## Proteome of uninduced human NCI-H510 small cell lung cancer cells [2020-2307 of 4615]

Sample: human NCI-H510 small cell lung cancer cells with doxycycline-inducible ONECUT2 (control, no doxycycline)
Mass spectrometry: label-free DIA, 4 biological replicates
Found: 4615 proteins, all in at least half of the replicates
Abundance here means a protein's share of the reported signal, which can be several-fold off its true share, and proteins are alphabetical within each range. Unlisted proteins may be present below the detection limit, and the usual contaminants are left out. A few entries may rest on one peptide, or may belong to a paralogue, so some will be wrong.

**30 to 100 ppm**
AARSD1, Alanyl-tRNA editing protein Aarsd1
ADD2, Beta-adducin
ANAPC1, Anaphase-promoting complex subunit 1
ARF6, ADP-ribosylation factor 6
ARG2, Arginase-2, mitochondrial
ARHGAP31, Rho GTPase-activating protein 31
ARL6IP5, PRA1 family protein 3
ARMC1, Armadillo repeat-containing protein 1
ARMC6, Armadillo repeat-containing protein 6
ASCC3, Activating signal cointegrator 1 complex subunit 3
ATG3, Ubiquitin-like-conjugating enzyme ATG3
BABAM2, BRISC and BRCA1-A complex member 2
BCKDK, Branched-chain alpha-ketoacid dehydrogenase kinase
BCL2, Apoptosis regulator Bcl-2
BROX, BRO1 domain-containing protein BROX
BTAF1, TATA-binding protein-associated factor 172
BTF3, Transcription factor BTF3
CACNA2D1, Voltage-dependent calcium channel subunit alpha-2/delta-1
CBX2, Chromobox protein homolog 2
CCDC127, Coiled-coil domain-containing protein 127
CCNK, Cyclin-K
CCT7, T-complex protein 1 subunit eta
CDK2AP1/CDK2AP2, Cyclin-dependent kinase 2-associated protein 1
CEBPB, CCAAT/enhancer-binding protein beta
CHMP4A, Charged multivesicular body protein 4a
COMMD2, COMM domain-containing protein 2
CREB1/ATF1/CREM, Cyclic AMP-responsive element-binding protein 1
CRMP1, Dihydropyrimidinase-related protein 1
CTTN, Src substrate cortactin
DNAJC6, Auxilin
DPYSL3, Dihydropyrimidinase-related protein 3
DSP, Desmoplakin
DUSP12, Dual specificity protein phosphatase 12
ECI2, Enoyl-CoA delta isomerase 2
EEF1A2, Elongation factor 1-alpha 2
EFL1, Elongation factor-like GTPase 1
ELOA, Elongin-A
ELOB, Elongin-B
ELOVL5, Very long chain fatty acid elongase 5
ERMP1, Endoplasmic reticulum metallopeptidase 1
EXOSC10, Exosome complex component 10
FAM83H, Protein FAM83H
FBXO21, F-box only protein 21
FOXK2, Forkhead box protein K2
GALK2, N-acetylgalactosamine kinase
GALNT2, Polypeptide N-acetylgalactosaminyltransferase 2
GCA, Grancalcin
GCDH, Glutaryl-CoA dehydrogenase, mitochondrial
GDI2, Rab GDP dissociation inhibitor beta
GFUS, GDP-L-fucose synthase
GLDC, Glycine dehydrogenase (decarboxylating), mitochondrial
GNPAT, Dihydroxyacetone phosphate acyltransferase
GOLIM4, Golgi integral membrane protein 4
GOLPH3, Golgi phosphoprotein 3
GTF3C3, General transcription factor 3C polypeptide 3
HACD3, Very-long-chain (3R)-3-hydroxyacyl-CoA dehydratase 3
HCCS, Holocytochrome c-type synthase
HDAC2, Histone deacetylase 2
HIBCH, 3-hydroxyisobutyryl-CoA hydrolase, mitochondrial
IGBP1, Immunoglobulin-binding protein 1
IGFBP5, Insulin-like growth factor-binding protein 5
INTS10, Integrator complex subunit 10
ISCA2, Iron-sulfur cluster assembly 2 homolog, mitochondrial
ISY1, Pre-mRNA-splicing factor ISY1 homolog
KNTC1, Kinetochore-associated protein 1
LARP4B, La-related protein 4B
LPA, Apolipoprotein(a)
LYRM4, LYR motif-containing protein 4
MAD2L2, Mitotic spindle assembly checkpoint protein MAD2B
MAP1A, Microtubule-associated protein 1A
MAP1S, Microtubule-associated protein 1S
MCRIP1, Mapk-regulated corepressor-interacting protein 1
METTL1, tRNA (guanine-N(7)-)-methyltransferase
MGAT2, Alpha-1,6-mannosyl-glycoprotein 2-beta-N-acetylglucosaminyltransferase
MIDEAS, Mitotic deacetylase-associated SANT domain protein
MON1A, Vacuolar fusion protein MON1 homolog A
MRPL55, Large ribosomal subunit protein mL55
MRPS17, Small ribosomal subunit protein uS17m
NAGK, N-acetyl-D-glucosamine kinase
NDC80, Kinetochore protein NDC80 homolog
NDUFB3, NADH dehydrogenase [ubiquinone] 1 beta subcomplex subunit 3
NDUFB5, NADH dehydrogenase [ubiquinone] 1 beta subcomplex subunit 5, mitochondrial
NDUFB7, NADH dehydrogenase [ubiquinone] 1 beta subcomplex subunit 7
NDUFS4, NADH dehydrogenase [ubiquinone] iron-sulfur protein 4, mitochondrial
NIBAN1, Protein Niban 1
NIP7, 60S ribosome subunit biogenesis protein NIP7 homolog
NOL7, U3 small nucleolar RNA-associated protein NOL7
NOP16, Nucleolar protein 16
NR2C2AP, Nuclear receptor 2C2-associated protein
NSA2, Ribosome biogenesis protein NSA2 homolog
NTHL1, Endonuclease III-like protein 1
NUP107, Nuclear pore complex protein Nup107
NUP35, Nucleoporin NUP35
NUP54, Nucleoporin p54
OCRL, Inositol polyphosphate 5-phosphatase OCRL
OGT, UDP-N-acetylglucosamine--peptide N-acetylglucosaminyltransferase 110 kDa subunit
PABPC4, Polyadenylate-binding protein 4
PATZ1, POZ-, AT hook-, and zinc finger-containing protein 1
PFDN4, Prefoldin subunit 4
PLXNB2, Plexin-B2
POLA2, DNA polymerase alpha subunit B
POLR1G, DNA-directed RNA polymerase I subunit RPA34
POLR3C, DNA-directed RNA polymerase III subunit RPC3
PPP2R2A, Serine/threonine-protein phosphatase 2A 55 kDa regulatory subunit B alpha isoform
PRKCD, Protein kinase C delta type
PTRHD1, Putative peptidyl-tRNA hydrolase PTRHD1
PYGL, Glycogen phosphorylase, liver form
RAB23, Ras-related protein Rab-23
RAB35, Ras-related protein Rab-35
RAB8B, Ras-related protein Rab-8B
RCL1, RNA 3'-terminal phosphate cyclase-like protein
RCN1, Reticulocalbin-1
REXO4, RNA exonuclease 4
RHOT2, Mitochondrial Rho GTPase 2
RIMOC1, RAB7A-interacting MON1-CCZ1 complex subunit 1
RNF213, E3 ubiquitin-protein ligase RNF213
RUSF1, RUS family member 1
SACM1L, Phosphatidylinositol-3-phosphatase SAC1
SAMD1, Sterile alpha motif domain-containing protein 1
SCRN1, Secernin-1
SDHAF2, Succinate dehydrogenase assembly factor 2, mitochondrial
SEC24D, Protein transport protein Sec24D
SLC35A4, SLC35A4 upstream open reading frame protein
SLC44A2, Choline transporter-like protein 2
SPCS1, Signal peptidase complex subunit 1
SREK1, Splicing regulatory glutamine/lysine-rich protein 1
SSU72, RNA polymerase II subunit A C-terminal domain phosphatase SSU72
ST14, Suppressor of tumorigenicity 14 protein
STRN4, Striatin-4
STX17, Syntaxin-17
SUZ12, Polycomb protein SUZ12
TBRG4, FAST kinase domain-containing protein 4
TLE3, Transducin-like enhancer protein 3
TMED1, Transmembrane emp24 domain-containing protein 1
TNPO3, Transportin-3
TP53RK, EKC/KEOPS complex subunit TP53RK
TPM1, Tropomyosin alpha-1 chain
TRIM25, E3 ubiquitin/ISG15 ligase TRIM25
TRMT1L, tRNA (guanine(27)-N(2))-dimethyltransferase
TRMT5, tRNA (guanine(37)-N(1))-methyltransferase
TRNT1, CCA tRNA nucleotidyltransferase 1, mitochondrial
TSG101, Tumor susceptibility gene 101 protein
TST, Thiosulfate sulfurtransferase
UFD1, Ubiquitin recognition factor in ER-associated degradation protein 1
UNC119B, Protein unc-119 homolog B
UPF3B, Regulator of nonsense transcripts 3B
UQCC2, Ubiquinol-cytochrome c reductase complex assembly factor 2
VKORC1L1, Vitamin K epoxide reductase complex subunit 1-like protein 1
VPS16, Vacuolar protein sorting-associated protein 16 homolog
VPS51, Vacuolar protein sorting-associated protein 51 homolog
WDR76, WD repeat-containing protein 76
WIPI2, WD repeat domain phosphoinositide-interacting protein 2
WRNIP1, ATPase WRNIP1
YARS2, Tyrosine--tRNA ligase, mitochondrial
YES1, Tyrosine-protein kinase Yes
YME1L1, ATP-dependent zinc metalloprotease YME1L1
ZC3H4, Zinc finger CCCH domain-containing protein 4
ZC3HAV1L, Zinc finger CCCH-type antiviral protein 1-like

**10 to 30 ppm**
ABCD3, ATP-binding cassette sub-family D member 3
ACSF3, Malonate--CoA ligase ACSF3, mitochondrial
ACSS3, Acyl-CoA synthetase short-chain family member 3, mitochondrial
ADSL, Adenylosuccinate lyase
AGFG1, Arf-GAP domain and FG repeat-containing protein 1
ALDH16A1, Aldehyde dehydrogenase family 16 member A1
ARL1, ADP-ribosylation factor-like protein 1
ARL2, ADP-ribosylation factor-like protein 2
ARMCX3, Armadillo repeat-containing X-linked protein 3
ATP1A3, Sodium/potassium-transporting ATPase subunit alpha-3
ATP6AP1, V-type proton ATPase subunit S1
ATP6V1D, V-type proton ATPase subunit D
BCL7A, B-cell CLL/lymphoma 7 protein family member A
BPNT2, Golgi-resident adenosine 3',5'-bisphosphate 3'-phosphatase
BRD7, Bromodomain-containing protein 7
C11orf54, Ester hydrolase C11orf54
CADM1, Cell adhesion molecule 1
CASZ1, Zinc finger protein castor homolog 1
CCDC22, Coiled-coil domain-containing protein 22
CDCA5, Sororin
CDKAL1, Threonylcarbamoyladenosine tRNA methylthiotransferase
CEPT1, Choline/ethanolaminephosphotransferase 1
CFAP20, Cilia- and flagella-associated protein 20
COA7, Cytochrome c oxidase assembly factor 7
COPG2, Coatomer subunit gamma-2
CPOX, Oxygen-dependent coproporphyrinogen-III oxidase, mitochondrial
CPSF4, Cleavage and polyadenylation specificity factor subunit 4
CRK, Adapter molecule crk
CROCC, Rootletin
CUL1, Cullin-1
CUL2, Cullin-2
DOCK7, Dedicator of cytokinesis protein 7
ECSIT, Evolutionarily conserved signaling intermediate in Toll pathway, mitochondrial
EFTUD2, 116 kDa U5 small nuclear ribonucleoprotein component
ELAC2, Zinc phosphodiesterase ELAC protein 2
ELOVL1, Very long chain fatty acid elongase 1
EMC4, ER membrane protein complex subunit 4
EMC8, ER membrane protein complex subunit 8
ENOPH1, Enolase-phosphatase E1
EP300, Histone acetyltransferase p300
ERCC3, General transcription and DNA repair factor IIH helicase/translocase subunit XPB
ESRP2, Epithelial splicing regulatory protein 2
EXOC4, Exocyst complex component 4
FAM118B, Protein FAM118B
FAM98A, Protein FAM98A
FASTKD2, FAST kinase domain-containing protein 2, mitochondrial
FBP1, Fructose-1,6-bisphosphatase 1
FLYWCH2, FLYWCH family member 2
FOXK1, Forkhead box protein K1
GATD3, Glutamine amidotransferase-like class 1 domain-containing protein 3, mitochondrial
GBA1, Lysosomal acid glucosylceramidase
GBF1, Golgi-specific brefeldin A-resistance guanine nucleotide exchange factor 1
GDE1, Glycerophosphodiester phosphodiesterase 1
GIT1, ARF GTPase-activating protein GIT1
GMPPA, Mannose-1-phosphate guanylyltransferase regulatory subunit alpha
GRP, Gastrin-releasing peptide
GTF2A2, Transcription initiation factor IIA subunit 2
H2BC26, Histone H2B type 3-B
HGF, Hepatocyte growth factor
HIKESHI, Protein Hikeshi
HIP1R, Huntingtin-interacting protein 1-related protein
HMG20A, High mobility group protein 20A
HSDL2, Hydroxysteroid dehydrogenase-like protein 2
IAH1, Isoamyl acetate-hydrolyzing esterase 1 homolog
INTS8, Integrator complex subunit 8
INTS9, Integrator complex subunit 9
KAT8, Histone acetyltransferase KAT8
KDM4A, Lysine-specific demethylase 4A
KYAT3, Kynurenine--oxoglutarate transaminase 3
LAMTOR3, Ragulator complex protein LAMTOR3
LARS2, Leucine--tRNA ligase, mitochondrial
LPGAT1, Acyl-CoA:lysophosphatidylglycerol acyltransferase 1
LYAR, Cell growth-regulating nucleolar protein
MARS2, Methionine--tRNA ligase, mitochondrial
MAX, Protein max
MIPEP, Mitochondrial intermediate peptidase
MON2, Protein MON2 homolog
MORF4L2, Mortality factor 4-like protein 2
MRM1, rRNA methyltransferase 1, mitochondrial
MRPL21, Large ribosomal subunit protein bL21m
MTHFD2, Bifunctional methylenetetrahydrofolate dehydrogenase/cyclohydrolase, mitochondrial
MTHFS, 5-formyltetrahydrofolate cyclo-ligase
MYOM3, Myomesin-3
NAGA, Alpha-N-acetylgalactosaminidase
NCAM1, Neural cell adhesion molecule 1
NDUFB2, NADH dehydrogenase [ubiquinone] 1 beta subcomplex subunit 2, mitochondrial
NEDD1, Protein NEDD1
NELFE, Negative elongation factor E
NOP9, Nucleolar protein 9
NSDHL, Sterol-4-alpha-carboxylate 3-dehydrogenase, decarboxylating
NSMCE1, Non-structural maintenance of chromosomes element 1 homolog
NUDCD3, NudC domain-containing protein 3
NUMA1, Nuclear mitotic apparatus protein 1
NUP58, Nucleoporin p58/p45
PBXIP1, Pre-B-cell leukemia transcription factor-interacting protein 1
PDS5B, Sister chromatid cohesion protein PDS5 homolog B
PNPO, Pyridoxine-5'-phosphate oxidase
POFUT1, GDP-fucose protein O-fucosyltransferase 1
POGLUT3, Protein O-glucosyltransferase 3
PPME1, Protein phosphatase methylesterase 1
PSMD10, 26S proteasome non-ATPase regulatory subunit 10
PTGR1, Prostaglandin reductase 1
PUF60, Poly(U)-binding-splicing factor PUF60
PWP1, Periodic tryptophan protein 1 homolog
RAB20, Ras-related protein Rab-20
RBMX2, RNA-binding motif protein, X-linked 2
REEP5, Receptor expression-enhancing protein 5
RING1, E3 ubiquitin-protein ligase RING1
ROCK2, Rho-associated protein kinase 2
RRP7A, Ribosomal RNA-processing protein 7 homolog A
RXRB, Retinoic acid receptor RXR-beta
SLC39A7, Zinc transporter SLC39A7
SLC44A1, Choline transporter-like protein 1
SMIM11, Small integral membrane protein 11
SNX12, Sorting nexin-12
SRPK1, SRSF protein kinase 1
STARD7, StAR-related lipid transfer protein 7, mitochondrial
STAU1, Double-stranded RNA-binding protein Staufen homolog 1
SUDS3, Sin3 histone deacetylase corepressor complex component SDS3
SYT17, Synaptotagmin-17
TJP1, Tight junction protein 1
TPT1, Translationally-controlled tumor protein
TRMT112, Multifunctional methyltransferase subunit TRM112-like protein
UBA1, Ubiquitin-like modifier-activating enzyme 1
UBQLN4, Ubiquilin-4
URB2, Unhealthy ribosome biogenesis protein 2 homolog
VPS11, Vacuolar protein sorting-associated protein 11 homolog
VPS4A, Vacuolar protein sorting-associated protein 4A
VWA8, von Willebrand factor A domain-containing protein 8
ZCCHC3, Zinc finger CCHC domain-containing protein 3